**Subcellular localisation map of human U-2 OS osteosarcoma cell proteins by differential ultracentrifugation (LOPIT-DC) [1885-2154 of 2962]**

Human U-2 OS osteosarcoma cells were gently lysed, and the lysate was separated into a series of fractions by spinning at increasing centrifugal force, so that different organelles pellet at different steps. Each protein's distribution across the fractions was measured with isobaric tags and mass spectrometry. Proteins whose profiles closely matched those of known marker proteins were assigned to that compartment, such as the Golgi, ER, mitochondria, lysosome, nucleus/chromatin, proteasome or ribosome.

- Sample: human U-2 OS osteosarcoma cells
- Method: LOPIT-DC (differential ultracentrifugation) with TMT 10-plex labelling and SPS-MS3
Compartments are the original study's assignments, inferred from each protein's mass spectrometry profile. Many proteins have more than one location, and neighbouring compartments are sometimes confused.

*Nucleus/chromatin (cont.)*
- NOP16 Nucleolar protein 16
- NOP2 28S rRNA (cytosine(4447)-C(5))-methyltransferase
- NOP53 Ribosome biogenesis protein NOP53
- NOP56 Nucleolar protein 56
- NOP58 Nucleolar protein 58
- NOP9 Nucleolar protein 9
- NOSIP Nitric oxide synthase-interacting protein
- NOVA1 RNA-binding protein Nova-1
- NOVA2 RNA-binding protein Nova-2
- NPAT Protein NPAT
- NPHP3 Nephrocystin-3: annotated in UniProt as cell projection and cilium
- NPM3 Nucleoplasmin-3
- NRDE2 Nuclear exosome regulator NRDE2
- NRF1 Nuclear respiratory factor 1
- NSA2 Ribosome biogenesis protein NSA2 homolog
- NSD2 Histone-lysine N-methyltransferase NSD2
- NSL1 Kinetochore-associated protein NSL1 homolog
- NSMCE1 Non-structural maintenance of chromosomes element 1 homolog
- NSMCE3 Non-structural maintenance of chromosomes element 3 homolog
- NSMCE4A Non-structural maintenance of chromosomes element 4 homolog A
- NSRP1 Nuclear speckle splicing regulatory protein 1
- NUDT16L1 Tudor-interacting repair regulator protein
- NUDT21 Cleavage and polyadenylation specificity factor subunit 5
- NUF2 Kinetochore protein Nuf2
- NUMA1 Nuclear mitotic apparatus protein 1
- NUP107 Nuclear pore complex protein Nup107
- NUP133 Nuclear pore complex protein Nup133
- NUP153 Nuclear pore complex protein Nup153
- NUP188 Nucleoporin NUP188
- NUP205 Nuclear pore complex protein Nup205
- NUP35 Nucleoporin NUP35
- NUP42 Nucleoporin NUP42
- NUP93 Nuclear pore complex protein Nup93
- NUP98 Nuclear pore complex protein Nup98-Nup96
- NVL Nuclear valosin-containing protein-like
- NXF1 Nuclear RNA export factor 1
- NXT1 NTF2-related export protein 1
- OARD1 ADP-ribose glycohydrolase OARD1
- OGT UDP-N-acetylglucosamine--peptide N-acetylglucosaminyltransferase 110 kDa subunit
- ORC1 Origin recognition complex subunit 1
- ORC3 Origin recognition complex subunit 3
- ORC4 Origin recognition complex subunit 4
- ORC5 Origin recognition complex subunit 5
- ORC6 Origin recognition complex subunit 6
- OTUD3 OTU domain-containing protein 3
- OTUD4 OTU domain-containing protein 4
- PABPN1 Polyadenylate-binding protein 2
- PAIP1 Polyadenylate-binding protein-interacting protein 1: annotated in UniProt as cytoplasm
- PAK1IP1 p21-activated protein kinase-interacting protein 1
- PAPOLG Poly(A) polymerase gamma
- PARN Poly(A)-specific ribonuclease PARN
- PARP1 Poly [ADP-ribose] polymerase 1
- PARP4 Protein mono-ADP-ribosyltransferase PARP4
- PAXBP1 PAX3- and PAX7-binding protein 1
- PBDC1 Protein PBDC1
- PBRM1 Protein polybromo-1
- PCF11 Pre-mRNA cleavage complex 2 protein Pcf11
- PCID2 PCI domain-containing protein 2
- PDAP1 28 kDa heat- and acid-stable phosphoprotein
- PDCD11 Protein RRP5 homolog
- PDCD4 Programmed cell death protein 4
- PDS5A Sister chromatid cohesion protein PDS5 homolog A
- PDS5B Sister chromatid cohesion protein PDS5 homolog B
- PDZD11 PDZ domain-containing protein 11: annotated in UniProt as secreted and cytoplasm
- PELO Protein pelota homolog: annotated in UniProt as cytoplasm
- PELP1 Proline-, glutamic acid- and leucine-rich protein 1
- PES1 Pescadillo homolog
- PHC1 Polyhomeotic-like protein 1
- PHC2 Polyhomeotic-like protein 2
- PHF10 PHD finger protein 10
- PHF14 PHD finger protein 14
- PHF20L1 PHD finger protein 20-like protein 1
- PHF21A PHD finger protein 21A
- PHF3 PHD finger protein 3
- PHF5A PHD finger-like domain-containing protein 5A
- PHF6 PHD finger protein 6
- PHF8 Histone lysine demethylase PHF8
- PHIP PH-interacting protein
- PHRF1 PHD and RING finger domain-containing protein 1
- PIMREG Protein PIMREG
- PLCB2 1-phosphatidylinositol 4,5-bisphosphate phosphodiesterase beta-2
- PLEKHA5 Pleckstrin homology domain-containing family A member 5: annotated in UniProt as cytoplasm
- PLRG1 Pleiotropic regulator 1
- PMS1 PMS1 protein homolog 1
- PMS2 Mismatch repair endonuclease PMS2
- PNKP Bifunctional polynucleotide phosphatase/kinase
- PNMA6A Paraneoplastic antigen-like protein 6A
- PNN Pinin
- PNO1 RNA-binding protein PNO1
- POGZ Pogo transposable element with ZNF domain
- POLB DNA polymerase beta
- POLDIP3 Polymerase delta-interacting protein 3
- POLR1A DNA-directed RNA polymerase I subunit RPA1
- POLR1B DNA-directed RNA polymerase I subunit RPA2
- POLR1E DNA-directed RNA polymerase I subunit RPA49
- POLR1F DNA-directed RNA polymerase I subunit RPA43
- POLR1G DNA-directed RNA polymerase I subunit RPA34
- POLR2E DNA-directed RNA polymerases I, II, and III subunit RPABC1
- POM121C Nuclear envelope pore membrane protein POM 121C
- POP1 Ribonucleases P/MRP protein subunit POP1
- POP4 Ribonuclease P protein subunit p29
- POU2F1 POU domain, class 2, transcription factor 1
- PPAN Suppressor of SWI4 1 homolog
- PPHLN1 Periphilin-1
- PPIE Peptidyl-prolyl cis-trans isomerase E
- PPIG Peptidyl-prolyl cis-trans isomerase G
- PPIL2 RING-type E3 ubiquitin-protein ligase PPIL2
- PPIL4 Peptidyl-prolyl cis-trans isomerase-like 4
- PPIP5K2 Inositol hexakisphosphate and diphosphoinositol-pentakisphosphate kinase 2: annotated in UniProt as cytoplasm and cytosol
- PPP1R10 Serine/threonine-protein phosphatase 1 regulatory subunit 10
- PPWD1 Peptidylprolyl isomerase domain and WD repeat-containing protein 1
- PRC1 Protein regulator of cytokinesis 1
- PRCC Proline-rich protein PRCC
- PRKDC DNA-dependent protein kinase catalytic subunit
- PRKRIP1 PRKR-interacting protein 1
- PRP4K Serine/threonine-protein kinase PRP4 homolog
- PRPF18 Pre-mRNA-splicing factor 18
- PRPF19 Pre-mRNA-processing factor 19
- PRPF3 U4/U6 small nuclear ribonucleoprotein Prp3
- PRPF31 U4/U6 small nuclear ribonucleoprotein Prp31
- PRPF38B Pre-mRNA-splicing factor 38B
- PRPF4 U4/U6 small nuclear ribonucleoprotein Prp4
- PRPF40A Pre-mRNA-processing factor 40 homolog A
- PRPF6 Pre-mRNA-processing factor 6
- PRPF8 Pre-mRNA-processing-splicing factor 8
- PRR36 Proline-rich protein 36
- PRRC2B Protein PRRC2B
- PSIP1 PC4 and SFRS1-interacting protein
- PTBP1 Polypyrimidine tract-binding protein 1
- PTBP2 Polypyrimidine tract-binding protein 2
- PUF60 Poly(U)-binding-splicing factor PUF60
- PUM3 Pumilio homolog 3
- PWP1 Periodic tryptophan protein 1 homolog
- PWP2 Periodic tryptophan protein 2 homolog
- QKI KH domain-containing RNA-binding protein QKI
- QSER1 Glutamine and serine-rich protein 1
- R3HDM1 R3H domain-containing protein 1
- RACGAP1 Rac GTPase-activating protein 1
- RAD18 E3 ubiquitin-protein ligase RAD18
- RAD21 Double-strand-break repair protein rad21 homolog
- RAD50 DNA repair protein RAD50
- RAD54B DNA repair and recombination protein RAD54B
- RAE1 mRNA export factor RAE1
- RALGAPA1 Ral GTPase-activating protein subunit alpha-1
- RALY RNA-binding protein Raly
- RANBP2 E3 SUMO-protein ligase RanBP2
- RASAL2 Ras GTPase-activating protein nGAP
- RB1 Retinoblastoma-associated protein
- RBBP5 Retinoblastoma-binding protein 5
- RBBP6 E3 ubiquitin-protein ligase RBBP6
- RBFOX2 RNA binding protein fox-1 homolog 2
- RBM10 RNA-binding protein 10
- RBM12B RNA-binding protein 12B
- RBM14 RNA-binding protein 14
- RBM15 RNA-binding protein 15
- RBM15B Putative RNA-binding protein 15B
- RBM17 Splicing factor 45
- RBM19 Probable RNA-binding protein 19
- RBM22 Pre-mRNA-splicing factor RBM22
- RBM25 RNA-binding protein 25
- RBM26 RNA-binding protein 26
- RBM28 RNA-binding protein 28
- RBM3 RNA-binding protein 3
- RBM39 RNA-binding protein 39
- RBM4 RNA-binding protein 4
- RBM42 RNA-binding protein 42
- RBM45 RNA-binding protein 45
- RBM4B RNA-binding protein 4B
- RBM5 RNA-binding protein 5
- RBM6 RNA-binding protein 6
- RBM7 RNA-binding protein 7
- RBM8A RNA-binding protein 8A
- RBMX RNA-binding motif protein, X chromosome
- RBMXL1 RNA binding motif protein, X-linked-like-1
- RBPJ Recombining binding protein suppressor of hairless
- RCC1 Regulator of chromosome condensation
- RCC2 Protein RCC2
- RCL1 RNA 3'-terminal phosphate cyclase-like protein
- RCOR1 REST corepressor 1
- RCOR3 REST corepressor 3
- RECQL ATP-dependent DNA helicase Q1
- RECQL4 ATP-dependent DNA helicase Q4
- RECQL5 ATP-dependent DNA helicase Q5
- RERE Arginine-glutamic acid dipeptide repeats protein
- REST RE1-silencing transcription factor
- REXO4 RNA exonuclease 4
- RFC1 Replication factor C subunit 1
- RFC2 Replication factor C subunit 2
- RFC3 Replication factor C subunit 3
- RFC4 Replication factor C subunit 4
- RFC5 Replication factor C subunit 5
- RIF1 Telomere-associated protein RIF1
- RING1 E3 ubiquitin-protein ligase RING1
- RIOX1 Ribosomal oxygenase 1
- RIOX2 Ribosomal oxygenase 2
- RLIM E3 ubiquitin-protein ligase RLIM
- RNASEL 2-5A-dependent ribonuclease: annotated in UniProt as cytoplasm and mitochondrion
- RNF10 E3 ubiquitin-protein ligase RNF10
- RNF169 E3 ubiquitin-protein ligase RNF169
- RNF2 E3 ubiquitin-protein ligase RING2
- RNF20 E3 ubiquitin-protein ligase BRE1A
- RNF213 E3 ubiquitin-protein ligase RNF213: annotated in UniProt as cytoplasm and cytosol
- RNF40 E3 ubiquitin-protein ligase BRE1B
- RNGTT mRNA-capping enzyme
- RNPS1 RNA-binding protein with serine-rich domain 1
- RPF1 Ribosome production factor 1
- RPF2 Ribosome production factor 2 homolog
- RPL7L1 Ribosomal protein uL30-like
- RPP14 Ribonuclease P protein subunit p14
- RPP25L Ribonuclease P protein subunit p25-like protein
- RPP30 Ribonuclease P protein subunit p30
- RPP38 Ribonuclease P protein subunit p38
- RPP40 Ribonuclease P protein subunit p40
- RPRD2 Regulation of nuclear pre-mRNA domain-containing protein 2
- RPS19BP1 Active regulator of SIRT1
- RPS6KA4 Ribosomal protein S6 kinase alpha-4
- RRP1 Ribosomal RNA processing protein 1 homolog A
- RRP12 RRP12-like protein
- RRP15 RRP15-like protein
- RRP1B Ribosomal RNA processing protein 1 homolog B
- RRP36 Ribosomal RNA processing protein 36 homolog
- RRP7A Ribosomal RNA-processing protein 7 homolog A
- RRP8 Ribosomal RNA-processing protein 8
- RRP9 U3 small nucleolar RNA-interacting protein 2
- RRS1 Ribosome biogenesis regulatory protein homolog
- RSBN1L Lysine-specific demethylase RSBN1L
- RSF1 Remodeling and spacing factor 1
- RSL1D1 Ribosomal L1 domain-containing protein 1
- RSL24D1 Probable ribosome biogenesis protein RLP24
- RSRC1 Serine/Arginine-related protein 53
- RTF2 Replication termination factor 2
- RUNX1 Runt-related transcription factor 1
- RUNX2 Runt-related transcription factor 2
- RUSC2 AP-4 complex accessory subunit RUSC2: annotated in UniProt as cytoplasm and cytosol
- RXRA Retinoic acid receptor RXR-alpha
- RXRB Retinoic acid receptor RXR-beta
- SAC3D1 SAC3 domain-containing protein 1: annotated in UniProt as cytoplasm and cytoskeleton
- SAFB Scaffold attachment factor B1
- SAFB2 Scaffold attachment factor B2
- SAMD1 Sterile alpha motif domain-containing protein 1
- SAMD4B Protein Smaug homolog 2
- SAP130 Histone deacetylase complex subunit SAP130
- SAP18 Histone deacetylase complex subunit SAP18
- SAP30 Histone deacetylase complex subunit SAP30
- SAP30L Histone deacetylase complex subunit SAP30L
- SARNP SAP domain-containing ribonucleoprotein
- SART1 U4/U6.U5 tri-snRNP-associated protein 1
- SBDS Ribosome maturation protein SBDS
- SBF1 Myotubularin-related protein 5: annotated in UniProt as cytoplasm and perinuclear region
- SCAF1 Splicing factor, arginine/serine-rich 19
- SCAF11 Protein SCAF11
- SCAF4 SR-related and CTD-associated factor 4
- SCAF8 SR-related and CTD-associated factor 8
- SCAI Protein SCAI
- SDAD1 Protein SDA1 homolog
- SDE2 Splicing regulator SDE2
- SELENOH Selenoprotein H
- SENP1 Sentrin-specific protease 1
- SENP3 Sentrin-specific protease 3
- SENP6 Sentrin-specific protease 6
- SETD1A Histone-lysine N-methyltransferase SETD1A
- SETX Probable helicase senataxin
- SF1 Splicing factor 1
- SF3A1 Splicing factor 3A subunit 1
- SF3A2 Splicing factor 3A subunit 2
- SF3A3 Splicing factor 3A subunit 3
- SF3B1 Splicing factor 3B subunit 1
- SF3B2 Splicing factor 3B subunit 2
- SF3B3 Splicing factor 3B subunit 3
- SF3B4 Splicing factor 3B subunit 4